== Acidic leucine-rich nuclear phosphoprotein 32 family member B (Anp32b) in Mus musculus [Q9EST5] (entries 1 to 223 of 447) ==

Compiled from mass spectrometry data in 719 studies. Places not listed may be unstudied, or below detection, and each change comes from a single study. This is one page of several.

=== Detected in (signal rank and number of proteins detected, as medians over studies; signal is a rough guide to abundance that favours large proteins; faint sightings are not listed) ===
  γδT17 cells; no. 120 of 6100 (1 study)
  mast cells; no. 140 of 6600 (1 study)
  bone marrow inflammatory monocytes; no. 150 of 6700 (1 study)
  pancreatic epithelial cells; no. 140 of 5400 (1 study)
  Hepa 1-6 cells; no. 150 of 6100 (2 studies, 110 to 190)
  spinal cord macrophages; no. 180 of 8400 (1 study)
  hepatoma cells; no. 190 of 8600 (1 study)
  hematopoietic progenitor cells; no. 180 of 6600 (1 study)
  marginal zone B cells; no. 150 of 4900 (1 study)
  splenic marginal zone B cells; no. 150 of 4900 (1 study)
  BMA3.1A7 cells; no. 170 of 5500 (1 study)
  mini-oocytes; no. 190 of 6000 (1 study)
  Hoxb8 progenitor cells; no. 170 of 4800 (1 study)
  neural stem cells; no. 160 of 4000 (3 studies, 160 to 390)
  Pfa1 cells; no. 160 of 4100 (1 study)
  pluripotent stem cells; no. 230 of 7000 (1 study)
  Hoxb8-derived neutrophils; no. 180 of 3900 (1 study)
  spleen; no. 220 of 6100 (13 studies, middle half 170 to 650)
  fetal liver HSPCs; no. 170 of 3800 (1 study)
  muscle stem cells; no. 240 of 5900 (2 studies, 92 to 390)
  femur; no. 260 of 6200 (1 study)
  bone marrow pro/pre-B cells; no. 220 of 4200 (1 study)
  cytotoxic T cells; no. 280 of 6600 (5 studies, 270 to 450)
  leukemia stem cells; no. 270 of 6100 (2 studies, 190 to 350)
  forearm bone; no. 280 of 6400 (1 study)
  microglia; no. 280 of 6000 (9 studies, middle half 170 to 380)
  tenocytes; no. 290 of 6200 (1 study)
  spleen T cells; no. 210 of 3300 (1 study)
  activated B cells; no. 330 of 7800 (2 studies, 270 to 400)
  RAW264.7 cells; no. 230 of 3800 (6 studies, 180 to 1300)
  lung tumor-derived cells; no. 160 of 1800 (1 study)
  cardiac outflow tract; no. 300 of 6200 (1 study)
  CD8+ T cells; no. 310 of 6500 (15 studies, middle half 200 to 410)
  IMG microglial cells; no. 340 of 7700 (2 studies, 320 to 360)
  full-grown oocytes; no. 220 of 3200 (2 studies, 160 to 280)
  intestine; no. 340 of 7600 (3 studies, 130 to 1100)
  pelvis; no. 310 of 6100 (1 study)
  T-cell blasts; no. 260 of 4100 (1 study)
  bone marrow stromal cells; no. 120 of 800 (1 study)
  gastruloids; no. 290 of 5000 (1 study)
  bone marrow; no. 220 of 2600 (5 studies, 87 to 500)
  MEF cells; no. 300 of 5100 (1 study)
  somites; no. 370 of 7500 (1 study)
  anterior presomitic mesoderm; no. 370 of 7500 (1 study)
  lineage-negative bone marrow cells; no. 270 of 4000 (1 study)
  head; no. 330 of 5800 (1 study)
  spermatocytes; no. 360 of 7000 (1 study)
  CGR8 cells; no. 340 of 6000 (1 study)
  spleen B cells; no. 340 of 5900 (2 studies, 250 to 430)
  peripheral nerve; no. 240 of 2900 (1 study)
  pancreatic cancer cells; no. 380 of 7100 (1 study)
  3T3-L1 adipocytes; no. 250 of 3000 (1 study)
  AML cells; no. 340 of 5600 (1 study)
  neuroblastoma tumor; no. 420 of 8200 (2 studies, 320 to 520)
  lung adenocarcinoma cells; no. 340 of 5500 (1 study)
  preMegE bone marrow progenitors; no. 310 of 4200 (1 study)
  immortalized bone marrow-derived macrophages; no. 320 of 4400 (5 studies, 220 to 360)
  naive CD8+ T cells; no. 340 of 4700 (2 studies, 120 to 560)
  BV-2 cells; no. 390 of 6000 (5 studies, 210 to 510)
  posterior presomitic mesoderm; no. 440 of 7400 (1 study)
  CD4+ T cells; no. 400 of 6100 (9 studies, middle half 200 to 460)
  splenic CD4+ T cells; no. 220 of 1700 (1 study)
  Neuro-2a cells; no. 380 of 5200 (4 studies, 290 to 700)
  Th17 cells; no. 370 of 4600 (2 studies, 340 to 410)
  neocortex; no. 400 of 5100 (1 study)
  blastocyst; no. 360 of 4200 (5 studies, 220 to 600)
  NCU10K cells; no. 340 of 3600 (1 study)
  blood myeloid cells; no. 440 of 6000 (1 study)
  paw skin; no. 480 of 6900 (2 studies, 430 to 530)
  Pfa1 embryonic fibroblasts; no. 250 of 1900 (1 study)
  GT1-7 cells; no. 350 of 3700 (1 study)
  J774A.1 cells; no. 450 of 5900 (1 study)
  C2C12 myoblasts; no. 240 of 1700 (1 study)
  oocytes; no. 320 of 2800 (6 studies, 150 to 430)
  AML12 cells; no. 390 of 4100 (3 studies, 320 to 830)
  thymus; no. 540 of 7800 (3 studies, 130 to 610)
  intestinal epithelial cells; no. 530 of 7300 (1 study)
  induced regulatory T cells; no. 390 of 3800 (1 study)
  C2C12 cells; no. 490 of 6100 (2 studies, 440 to 540)
  stomach; no. 560 of 7700 (3 studies, 380 to 1100)
  NIH-3T3 cells; no. 410 of 4100 (10 studies, middle half 380 to 540)
  blood progenitor cells; no. 580 of 8300 (1 study)
  bone marrow monocytes; no. 410 of 4100 (1 study)
  mammary tumor cells; no. 340 of 2800 (2 studies, 240 to 450)
  embryonic stem cells; no. 460 of 4900 (25 studies, middle half 260 to 720)
  rod photoreceptors; no. 220 of 1100 (1 study)
  small cell lung cancer cells; no. 510 of 5700 (1 study)
  tail tendon; no. 330 of 2300 (1 study)
  cultured microglia; no. 570 of 7000 (1 study)
  T cells; no. 480 of 5100 (4 studies, 150 to 750)
  large intestine; no. 580 of 7300 (1 study)
  gonadal white adipocytes; no. 600 of 7600 (1 study)
  calvaria; no. 460 of 4600 (1 study)
  peritoneal macrophages; no. 570 of 6800 (1 study)
  CLU177 cells; no. 460 of 4100 (1 study)
  lung neutrophils; no. 460 of 4000 (2 studies, 210 to 700)
  C2C12 myotubes; no. 440 of 3700 (4 studies, 300 to 900)
  LSK hematopoietic stem and progenitor cells; no. 280 of 1500 (1 study)
  LM3 cells; no. 550 of 5800 (1 study)
  epididymal white adipose tissue; no. 600 of 6700 (2 studies, 590 to 620)
  PMJ2-R cells; no. 140 of 370 (1 study)
  Ba/F3 cells; no. 520 of 4900 (3 studies, 320 to 720)
  embryonic fibroblasts; no. 520 of 4800 (26 studies, middle half 380 to 1100)
  preCFU-E bone marrow progenitors; no. 500 of 4400 (1 study)
  RAW264.7 cells (Mus musculus with Streptococcus suis); no. 400 of 2800 (1 study)
  pancreatic cancer organoids; no. 550 of 5100 (1 study)
  natural killer cells; no. 520 of 4600 (2 studies, 200 to 840)
  spermatogonia; no. 600 of 5900 (2 studies, 410 to 780)
  visceral adipose tissue; no. 620 of 6300 (2 studies, 420 to 820)
  MII oocytes; no. 580 of 5200 (3 studies, 420 to 710)
  granulosa cells; no. 460 of 3200 (1 study)
  pre-B cells; no. 450 of 3000 (2 studies, 410 to 490)
  embryo; no. 600 of 5400 (2 studies, 360 to 850)
  MutuDC cells; no. 660 of 6400 (1 study)
  round spermatids; no. 650 of 6100 (2 studies, 590 to 710)
  kidney medullary cells; no. 540 of 4200 (1 study)
  dentate gyrus granule cell layer; no. 510 of 3700 (1 study)
  B cells; no. 650 of 6000 (3 studies, 530 to 3400)
  naive CD4+ T cells; no. 500 of 3500 (4 studies, 270 to 610)
  late 1-cell embryo; no. 620 of 5200 (2 studies, 590 to 640)
  cortical GFP-negative cells; no. 540 of 3900 (2 studies, 330 to 750)
  oocytes and preimplantation embryos; no. 440 of 2600 (1 study)
  MPC3 cells; no. 440 of 2500 (1 study)
  thoracic aorta; no. 790 of 7900 (1 study)
  late 2-cell embryo; no. 640 of 5200 (2 studies, 580 to 700)
  cortical thymic epithelial cells; no. 490 of 2900 (1 study)
  subcutaneous white adipose tissue; no. 700 of 6100 (3 studies, 470 to 940)
  pancreatic islets; no. 680 of 5700 (6 studies, 360 to 1000)
  liver-recruited macrophages; no. 620 of 4600 (1 study)
  forepaw; no. 540 of 3500 (1 study)
  cone photoreceptors; no. 310 of 1100 (1 study)
  monocytic MDSCs; no. 400 of 1900 (1 study)
  primary hepatocytes; no. 660 of 4900 (2 studies, 290 to 1000)
  bone marrow neutrophils; no. 580 of 3700 (4 studies, 140 to 2000)
  prostate; no. 540 of 3100 (2 studies, 450 to 620)
  bone marrow-derived macrophages; no. 630 of 4300 (12 studies, middle half 470 to 820)
  small intestine; no. 750 of 6000 (2 studies, 620 to 890)
  cancer-associated fibroblasts; no. 730 of 5500 (1 study)
  CT26 cells; no. 450 of 2100 (1 study)
  intestinal organoids; no. 680 of 4600 (3 studies, 670 to 860)
  morula; no. 500 of 2400 (4 studies, 340 to 680)
  cerebellum; no. 760 of 5500 (7 studies, 250 to 1900)
  splenic red pulp macrophages; no. 830 of 6400 (1 study)
  retina; no. 690 of 4400 (13 studies, middle half 620 to 1200)
  hematopoietic stem cells; no. 410 of 1500 (3 studies, 300 to 590)
  gonadal adipose tissue; no. 840 of 6400 (1 study)
  bone marrow-derived macrophages (Mus musculus with Mycobacterium avium); no. 490 of 2100 (1 study)
  macrophages; no. 810 of 5500 (2 studies, 590 to 1000)
  neural progenitor cells; no. 530 of 2400 (3 studies, 450 to 730)
  lung tumor; no. 780 of 5000 (2 studies, 610 to 960)
  Paneth cells; no. 760 of 4600 (1 study)
  activated CD4+ T cells; no. 760 of 4600 (2 studies, 720 to 810)
  immortalized macrophages; no. 670 of 3400 (2 studies, 500 to 830)
  embryonic cerebral cortex; no. 910 of 6200 (2 studies, 360 to 1500)
  preosteoclasts; no. 870 of 5600 (1 study)
  reprogrammed hepatocytes; no. 730 of 3800 (1 study)
  2-cell embryo; no. 510 of 1800 (2 studies, 450 to 560)
  nucleus pulposus; no. 770 of 4300 (1 study)
  primary myoblasts; no. 850 of 5000 (2 studies, 390 to 1300)
  1-cell embryo; no. 540 of 2000 (2 studies, 410 to 670)
  aorta; no. 760 of 4000 (4 studies, 620 to 1400)
  skin; no. 620 of 2600 (4 studies, 240 to 1300)
  adipose tissue; no. 980 of 6500 (1 study)
  iKras PDAC cells; no. 880 of 5100 (1 study)
  astrocytes; no. 1000 of 6800 (2 studies, 530 to 1500)
  sciatic nerve; no. 910 of 5500 (6 studies, 270 to 1400)
  jejunum; no. 920 of 5400 (3 studies, 400 to 1700)
  back skin; no. 750 of 3600 (1 study)
  activated splenocytes; no. 890 of 5000 (1 study)
  cochlea; no. 490 of 1500 (1 study)
  germinal vesicle oocytes; no. 780 of 3800 (2 studies, 680 to 880)
  liver endothelial cells; no. 820 of 4100 (1 study)
  cortical cultures (Mus musculus with Human alphaherpesvirus 1); no. 820 of 4100 (1 study)
  cortical cultures; no. 670 of 2700 (2 studies, 300 to 1000)
  Hoxb8-derived macrophages; no. 930 of 5100 (2 studies, 220 to 1600)
  ileum; no. 810 of 3800 (2 studies, 610 to 1000)
  glomerulus; no. 940 of 5100 (4 studies, 340 to 1300)
  brain endothelial cells; no. 800 of 3700 (6 studies, 70 to 1400)
  bone marrow-derived dendritic cells; no. 710 of 2900 (2 studies, 340 to 1100)
  N9 microglia; no. 1100 of 6300 (1 study)
  osteoclasts; no. 780 of 3400 (1 study)
  Y1 cells; no. 780 of 3400 (1 study)
  MH22a cells; no. 1100 of 6300 (1 study)
  calvarial osteoblasts; no. 940 of 4800 (1 study)
  Paneth cells (Mus musculus with Salmonella enterica); no. 920 of 4600 (1 study)
  bEnd.3 cells; no. 1000 of 5300 (2 studies, 260 to 1700)
  8-cell embryo; no. 590 of 1900 (4 studies, 330 to 700)
  glomerular endothelial cells; no. 870 of 4000 (1 study)
  intestinal dendritic cells; no. 330 of 580 (1 study)
  mesangial cells; no. 820 of 3500 (1 study)
  podocytes; no. 1000 of 5500 (2 studies, 840 to 1200)
  neural retina; no. 1100 of 6200 (2 studies, 520 to 1700)
  testis; no. 1000 of 5200 (9 studies, middle half 430 to 1300)
  mIMCD-3 cells; no. 1000 of 5100 (2 studies, 980 to 1000)
  colon (Mus musculus with Citrobacter rodentium); no. 1000 of 4700 (1 study)
  subcutaneous adipose tissue; no. 1200 of 6200 (2 studies, 780 to 1500)
  lung; no. 1100 of 5700 (19 studies, middle half 680 to 1400)
  kidney abscess (Mus musculus with Staphylococcus aureus); no. 680 of 2100 (1 study)
  cerebral cortex; no. 1100 of 5400 (10 studies, middle half 1000 to 2400)
  NSC-34 cells; no. 1200 of 6300 (1 study)
  distal colon; no. 1200 of 6000 (1 study)
  colon; no. 870 of 3300 (10 studies, middle half 620 to 940)
  pancreas; no. 1300 of 7400 (2 studies)
  dorsal root ganglion; no. 1300 of 7900 (3 studies, 1200 to 3200)
  fibroblasts; no. 1200 of 6400 (2 studies, 480 to 2000)
  dorsal root ganglion macrophages; no. 660 of 1900 (1 study)
  ovary; no. 1300 of 6900 (2 studies, 140 to 2400)
  sublingual gland; no. 970 of 3900 (1 study)
  lymph node fibroblastic reticular cells; no. 820 of 2800 (1 study)
  alveolar macrophages; no. 1000 of 4000 (1 study)
  pericytes; no. 1100 of 5000 (1 study)
  peritoneal exudate cells; no. 1100 of 4700 (1 study)
  4-cell embryo; no. 660 of 1700 (4 studies, 430 to 730)
  soleus muscle; no. 1100 of 4500 (6 studies, 680 to 1800)
  skeletal muscle; no. 970 of 3600 (11 studies, middle half 780 to 1400)
  muscle-tendon junction; no. 950 of 3400 (1 study)
  glomeruli; no. 1600 of 9700 (1 study)
  MIN6 cells; no. 1300 of 5600 (2 studies, 850 to 1700)
  proximal colon; no. 1300 of 5900 (1 study)
  metaphase II oocytes; no. 690 of 1600 (1 study)
  tibialis anterior muscle; no. 850 of 2500 (2 studies, 760 to 940)
  synovial fluid; no. 760 of 2000 (1 study)
  peritoneal mast cells; no. 1200 of 4700 (1 study)